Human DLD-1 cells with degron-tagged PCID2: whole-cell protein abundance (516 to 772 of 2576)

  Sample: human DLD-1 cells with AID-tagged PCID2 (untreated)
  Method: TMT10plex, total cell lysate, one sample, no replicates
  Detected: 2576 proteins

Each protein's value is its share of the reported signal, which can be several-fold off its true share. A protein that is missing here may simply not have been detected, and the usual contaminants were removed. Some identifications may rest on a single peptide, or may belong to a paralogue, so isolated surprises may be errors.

ELAV-like protein 1 (ELAVL1): 0.038%; Plakophilin-3 (PKP3): 0.038%; LIM domain only protein 7 (LMO7): 0.038%; Spliceosome associated factor 3, U4/U6 recycling protein (SART3): 0.037%; ATP-dependent 6-phosphofructokinase, platelet type (PFKP): 0.037%; U2 small nuclear ribonucleoprotein A' (SNRPA1): 0.037%; Ras-related protein Rab-1A (RAB1A): 0.037%; Gelsolin (GSN): 0.037%; Band 4.1-like protein 2 (EPB41L2): 0.037%; Aspartyl/asparaginyl beta-hydroxylase (ASPH): 0.037%; Acidic leucine-rich nuclear phosphoprotein 32 family member B (ANP32B): 0.037%; AP-2 complex subunit beta (AP2B1): 0.037%; Very long-chain specific acyl-CoA dehydrogenase, mitochondrial (ACADVL): 0.037%; PAT complex subunit CCDC47 (CCDC47): 0.036%; Aminoacyl tRNA synthase complex-interacting multifunctional protein 1 (AIMP1): 0.036%; Dihydrolipoyllysine-residue succinyltransferase component of 2-oxoglutarate dehydrogenase complex, mitochondrial (DLST): 0.036%; Alpha-actinin-1 (ACTN1): 0.036%; Splicing factor 1 (SF1): 0.036%; Pre-mRNA-processing factor 6 (PRPF6): 0.036%; Coatomer subunit delta (ARCN1): 0.036%; Plakophilin-2 (PKP2): 0.036%; Tight junction protein 1 (TJP1): 0.035%.
Quinone oxidoreductase (CRYZ): 0.035%; Proteasome subunit beta type-1 (PSMB1): 0.035%; Integrin alpha-6 (ITGA6): 0.035%; Histone H1.4 (H1-4): 0.035%; Flap endonuclease 1 (FEN1): 0.035%; Bcl-2-associated transcription factor 1 (BCLAF1): 0.035%; Serine/threonine-protein kinase PAK 2 (PAK2): 0.035%; Ras GTPase-activating-like protein IQGAP1 (IQGAP1): 0.035%; Pyrroline-5-carboxylate reductase 1, mitochondrial (PYCR1): 0.035%; Signal recognition particle subunit SRP72 (SRP72): 0.035%; Plastin-3 (PLS3): 0.035%; Small nuclear ribonucleoprotein F (SNRPF): 0.034%; RNA-binding motif protein, X chromosome (RBMX): 0.034%; 14-3-3 protein beta/alpha (YWHAB): 0.034%; Dynamin-2 (DNM2): 0.034%; Protein diaphanous homolog 1 (DIAPH1): 0.034%; Dolichyl-diphosphooligosaccharide--protein glycosyltransferase subunit 2 (RPN2): 0.034%; Tubulin alpha-1C chain (TUBA1C): 0.034%; Calpastatin (CAST): 0.034%; General transcription factor II-I (GTF2I): 0.034%; Calpain small subunit 1 (CAPNS1): 0.033%; Barrier-to-autointegration factor (BANF1): 0.033%.
Ras-related protein Rab-1B (RAB1B): 0.033%; Myosin-10 (MYH10): 0.033%; Vesicular integral-membrane protein VIP36 (LMAN2): 0.033%; Vesicle-fusing ATPase (NSF): 0.033%; Eukaryotic translation initiation factor 3 subunit D (EIF3D): 0.033%; Nucleolar complex protein 2 homolog (NOC2L): 0.033%; E3 ubiquitin-protein ligase CHIP (STUB1): 0.033%; Apoptosis-inducing factor 1, mitochondrial (AIFM1): 0.033%; Tropomodulin-3 (TMOD3): 0.033%; Serine/arginine-rich splicing factor 9 (SRSF9): 0.032%; Proteasome subunit beta type-6 (PSMB6): 0.032%; RNA-binding protein 39 (RBM39): 0.032%; 3-hydroxyacyl-CoA dehydrogenase type-2 (HSD17B10): 0.032%; Ras GTPase-activating protein-binding protein 1 (G3BP1): 0.032%; Exosome RNA helicase MTR4 (MTREX): 0.032%; Small ribosomal subunit protein eS24 (RPS24): 0.032%; Ribonuclease inhibitor (RNH1): 0.032%; Cyclin-dependent kinase 1 (CDK1): 0.032%; Ataxin-2-like protein (ATXN2L): 0.031%; SAP domain-containing ribonucleoprotein (SARNP): 0.031%; ATP-dependent RNA helicase DDX18 (DDX18): 0.031%; 26S proteasome non-ATPase regulatory subunit 4 (PSMD4): 0.031%.
NADH-ubiquinone oxidoreductase 75 kDa subunit, mitochondrial (NDUFS1): 0.031%; Nucleolar protein 58 (NOP58): 0.031%; Protein kinase C and casein kinase substrate in neurons protein 2 (PACSIN2): 0.031%; Radixin (RDX): 0.03%; Signal recognition particle 14 kDa protein (SRP14): 0.03%; Nuclear pore complex protein Nup50 (NUP50): 0.03%; KH domain-containing, RNA-binding, signal transduction-associated protein 1 (KHDRBS1): 0.03%; Developmentally-regulated GTP-binding protein 1 (DRG1): 0.03%; Trifunctional enzyme subunit beta, mitochondrial (HADHB): 0.03%; High mobility group protein B3 (HMGB3): 0.03%; 28S rRNA (cytosine(4447)-C(5))-methyltransferase (NOP2): 0.03%; Cytoplasmic dynein 1 intermediate chain 2 (DYNC1I2): 0.03%; DnaJ homolog subfamily B member 1 (DNAJB1): 0.03%; TATA-binding protein-associated factor 2N (TAF15): 0.029%; Clathrin light chain A (CLTA): 0.029%; Elongin-C (ELOC): 0.029%; Histone H1.2 (H1-2): 0.029%; Protein SON (SON): 0.029%; Mitochondrial inner membrane m-AAA protease component AFG3L2 (AFG3L2): 0.029%; AP-2 complex subunit mu (AP2M1): 0.029%; 28 kDa heat- and acid-stable phosphoprotein (PDAP1): 0.029%; S-phase kinase-associated protein 1 (SKP1): 0.029%.
Ribosome biogenesis protein BOP1 (BOP1): 0.029%; ATP-binding cassette sub-family F member 1 (ABCF1): 0.029%; PC4 and SFRS1-interacting protein (PSIP1): 0.029%; H/ACA ribonucleoprotein complex subunit DKC1 (DKC1): 0.029%; U2 snRNP-associated SURP motif-containing protein (U2SURP): 0.028%; NSFL1 cofactor p47 (NSFL1C): 0.028%; Envoplakin (EVPL): 0.028%; Scaffold protein ILK (ILK): 0.028%; Actin, cytoplasmic 2 (ACTG1): 0.028%; SUMO-conjugating enzyme UBC9 (UBE2I): 0.028%; Paraspeckle component 1 (PSPC1): 0.028%; DnaJ homolog subfamily C member 8 (DNAJC8): 0.028%; Eukaryotic translation initiation factor 3 subunit F (EIF3F): 0.028%; DNA repair protein RAD50 (RAD50): 0.028%; Solute carrier family 12 member 2 (SLC12A2): 0.027%; Signal recognition particle receptor subunit alpha (SRPRA): 0.027%; Sequestosome-1 (SQSTM1): 0.027%; Utrophin (UTRN): 0.027%; Transformer-2 protein homolog alpha (TRA2A): 0.027%; Pinin (PNN): 0.027%; ADP/ATP translocase 3 (SLC25A6): 0.027%; Chromobox protein homolog 1 (CBX1): 0.027%.
Nuclear cap-binding protein subunit 1 (NCBP1): 0.027%; Host cell factor 1 (HCFC1): 0.027%; Polyadenylate-binding protein 1 (PABPC1): 0.026%; Cytoskeleton-associated protein 5 (CKAP5): 0.026%; Transcription elongation factor SPT6 (SUPT6H): 0.026%; Heterogeneous nuclear ribonucleoprotein U-like protein 1 (HNRNPUL1): 0.026%; Chromodomain-helicase-DNA-binding protein 4 (CHD4): 0.026%; Prefoldin subunit 2 (PFDN2): 0.026%; Histone deacetylase complex subunit SAP18 (SAP18): 0.026%; mRNA export factor RAE1 (RAE1): 0.026%; Protein transport protein Sec16A (SEC16A): 0.026%; Platelet-activating factor acetylhydrolase IB subunit beta (PAFAH1B1): 0.026%; Beta-hexosaminidase subunit beta (HEXB): 0.026%; Replication factor C subunit 4 (RFC4): 0.026%; Plexin-B2 (PLXNB2): 0.026%; Twinfilin-1 (TWF1): 0.026%; ATP-dependent DNA helicase Q1 (RECQL): 0.026%; U1 small nuclear ribonucleoprotein 70 kDa (SNRNP70): 0.025%; 7-dehydrocholesterol reductase (DHCR7): 0.025%; Actin-related protein 2/3 complex subunit 5 (ARPC5): 0.025%; DNA-directed RNA polymerase II subunit RPB2 (POLR2B): 0.025%; Heterogeneous nuclear ribonucleoprotein H2 (HNRNPH2): 0.025%.
Protein Niban 2 (NIBAN2): 0.025%; 2',3'-cyclic-nucleotide 3'-phosphodiesterase (CNP): 0.025%; Histone-binding protein RBBP7 (RBBP7): 0.025%; CCAAT/enhancer-binding protein zeta (CEBPZ): 0.025%; V-type proton ATPase subunit B, brain isoform (ATP6V1B2): 0.025%; Translocon-associated protein subunit delta (SSR4): 0.024%; Very-long-chain enoyl-CoA reductase (TECR): 0.024%; Elongin-B (ELOB): 0.024%; Ladinin-1 (LAD1): 0.024%; Dynamin-1-like protein (DNM1L): 0.024%; Eukaryotic translation initiation factor 3 subunit H (EIF3H): 0.024%; MICOS complex subunit MIC19 (CHCHD3): 0.024%; Probable rRNA-processing protein EBP2 (EBNA1BP2): 0.024%; mRNA turnover protein 4 homolog (MRTO4): 0.024%; Splicing factor 3A subunit 3 (SF3A3): 0.024%; Transcription elongation factor A protein 1 (TCEA1): 0.024%; Putative RNA-binding protein Luc7-like 2 (LUC7L2): 0.024%; Probable ATP-dependent RNA helicase DDX27 (DDX27): 0.024%; Myb-binding protein 1A (MYBBP1A): 0.024%; Inverted formin-2 (INF2): 0.024%; 2-oxoglutarate dehydrogenase complex component E1 (OGDH): 0.024%; Dihydrolipoyllysine-residue acetyltransferase component of pyruvate dehydrogenase complex, mitochondrial (DLAT): 0.024%.
cAMP-dependent protein kinase type II-alpha regulatory subunit (PRKAR2A): 0.023%; Condensin complex subunit 1 (NCAPD2): 0.023%; Pescadillo homolog (PES1): 0.023%; Dolichyl-diphosphooligosaccharide--protein glycosyltransferase subunit STT3A (STT3A): 0.023%; Cysteine and glycine-rich protein 1 (CSRP1): 0.023%; Protein transport protein Sec61 subunit beta (SEC61B): 0.023%; Heterogeneous nuclear ribonucleoprotein R (HNRNPR): 0.023%; Pyruvate dehydrogenase E1 component subunit beta, mitochondrial (PDHB): 0.023%; Ras GTPase-activating protein-binding protein 2 (G3BP2): 0.023%; pre-rRNA 2'-O-ribose RNA methyltransferase FTSJ3 (FTSJ3): 0.023%; Actin-related protein 2/3 complex subunit 4 (ARPC4): 0.023%; Zinc phosphodiesterase ELAC protein 2 (ELAC2): 0.023%; Leucine--tRNA ligase, cytoplasmic (LARS1): 0.023%; ATP-dependent RNA helicase DDX42 (DDX42): 0.022%; Scaffold attachment factor B1 (SAFB): 0.022%; Integrin alpha-V (ITGAV): 0.022%; Phenylalanine--tRNA ligase alpha subunit (FARSA): 0.022%; Signal recognition particle receptor subunit beta (SRPRB): 0.022%; Calcium homeostasis endoplasmic reticulum protein (CHERP): 0.022%; U5 small nuclear ribonucleoprotein 40 kDa protein (SNRNP40): 0.022%; Eukaryotic peptide chain release factor subunit 1 (ETF1): 0.022%; Zinc finger CCCH-type antiviral protein 1 (ZC3HAV1): 0.022%.
SNW domain-containing protein 1 (SNW1): 0.022%; DNA-directed RNA polymerase II subunit RPB1 (POLR2A): 0.022%; Junctional adhesion molecule A (F11R): 0.022%; E3 ubiquitin/ISG15 ligase TRIM25 (TRIM25): 0.022%; Ribosomal RNA processing protein 1 homolog B (RRP1B): 0.022%; RNA polymerase II-associated protein 3 (RPAP3): 0.021%; NAD-dependent malic enzyme, mitochondrial (ME2): 0.021%; Fascin (FSCN1): 0.021%; Heterochromatin protein 1-binding protein 3 (HP1BP3): 0.021%; Coronin-1B (CORO1B): 0.021%; Serine/threonine-protein phosphatase PP1-beta catalytic subunit (PPP1CB): 0.021%; Nucleolar transcription factor 1 (UBTF): 0.021%; Transducin beta-like protein 3 (TBL3): 0.021%; AT-rich interactive domain-containing protein 1A (ARID1A): 0.021%; Cingulin (CGN): 0.021%; Serine hydroxymethyltransferase, cytosolic (SHMT1): 0.02%; Dolichyl-diphosphooligosaccharide--protein glycosyltransferase subunit STT3B (STT3B): 0.02%; Cell division cycle and apoptosis regulator protein 1 (CCAR1): 0.02%; BAG family molecular chaperone regulator 2 (BAG2): 0.02%; Protein RRP5 homolog (PDCD11): 0.02%; Transcription elongation factor SPT5 (SUPT5H): 0.02%; SERPINE1 mRNA-binding protein 1 (SERBP1): 0.02%.
Plastin-1 (PLS1): 0.02%; Actin-like protein 6A (ACTL6A): 0.02%; Lipolysis-stimulated lipoprotein receptor (LSR): 0.02%; 5'-nucleotidase (NT5E): 0.02%; Gamma-glutamyl hydrolase (GGH): 0.02%; NADH-cytochrome b5 reductase 3 (CYB5R3): 0.02%; Bifunctional methylenetetrahydrofolate dehydrogenase/cyclohydrolase, mitochondrial (MTHFD2): 0.02%; Cullin-3 (CUL3): 0.02%; General transcription factor IIF subunit 2 (GTF2F2): 0.02%; U4/U6 small nuclear ribonucleoprotein Prp4 (PRPF4): 0.02%; 2,4-dienoyl-CoA reductase [(3E)-enoyl-CoA-producing], mitochondrial (DECR1): 0.02%; Protein flightless-1 homolog (FLII): 0.02%; Methionine aminopeptidase 1 (METAP1): 0.02%; DnaJ homolog subfamily A member 1 (DNAJA1): 0.02%; U3 small nucleolar RNA-interacting protein 2 (RRP9): 0.02%; Probable ATP-dependent RNA helicase DDX6 (DDX6): 0.02%; Calponin-3 (CNN3): 0.02%; Ubiquitin carboxyl-terminal hydrolase 7 (USP7): 0.019%; Splicing factor 3B subunit 6 (SF3B6): 0.019%; Chloride intracellular channel protein 4 (CLIC4): 0.019%; Dynactin subunit 2 (DCTN2): 0.019%; Methionine aminopeptidase 2 (METAP2): 0.019%.
Vasodilator-stimulated phosphoprotein (VASP): 0.019%; Eukaryotic peptide chain release factor GTP-binding subunit ERF3A (GSPT1): 0.019%; Casein kinase II subunit beta (CSNK2B): 0.019%; Histidine--tRNA ligase, cytoplasmic (HARS1): 0.019%; 182 kDa tankyrase-1-binding protein (TNKS1BP1): 0.019%; DnaJ homolog subfamily B member 11 (DNAJB11): 0.019%; Protein phosphatase 1G (PPM1G): 0.019%; Sorting nexin-3 (SNX3): 0.019%; Nuclear pore complex protein Nup155 (NUP155): 0.019%; Exosome complex exonuclease RRP44 (DIS3): 0.019%; Monofunctional C1-tetrahydrofolate synthase, mitochondrial (MTHFD1L): 0.019%; Transforming protein RhoA (RHOA): 0.019%; Delta(14)-sterol reductase LBR (LBR): 0.019%; Clathrin light chain B (CLTB): 0.019%; Dynactin subunit 1 (DCTN1): 0.019%; Serine/arginine-rich splicing factor 10 (SRSF10): 0.019%; Hydroxysteroid dehydrogenase-like protein 2 (HSDL2): 0.019%; CD59 glycoprotein (CD59): 0.019%; Serine/threonine-protein phosphatase PGAM5, mitochondrial (PGAM5): 0.019%; Coatomer subunit gamma-1 (COPG1): 0.019%; Major vault protein (MVP): 0.019%; Alpha-adducin (ADD1): 0.019%.
Aminoacyl tRNA synthase complex-interacting multifunctional protein 2 (AIMP2): 0.019%; DNA ligase 1 (LIG1): 0.019%; DnaJ homolog subfamily C member 2 (DNAJC2): 0.019%; Importin-4 (IPO4): 0.019%; CD2-associated protein (CD2AP): 0.019%; HEAT repeat-containing protein 1 (HEATR1): 0.019%; Acidic leucine-rich nuclear phosphoprotein 32 family member E (ANP32E): 0.019%; Lymphoid-specific helicase (HELLS): 0.018%; Y-box-binding protein 1 (YBX1): 0.018%; 26S proteasome non-ATPase regulatory subunit 14 (PSMD14): 0.018%; WD40 repeat-containing protein SMU1 (SMU1): 0.018%; Electrogenic aspartate/glutamate antiporter SLC25A13, mitochondrial (SLC25A13): 0.018%; Serine/threonine-protein phosphatase 2A 55 kDa regulatory subunit B alpha isoform (PPP2R2A): 0.018%; Peptidyl-prolyl cis-trans isomerase-like 1 (PPIL1): 0.018%; Actin-related protein 2/3 complex subunit 5-like protein (ARPC5L): 0.018%.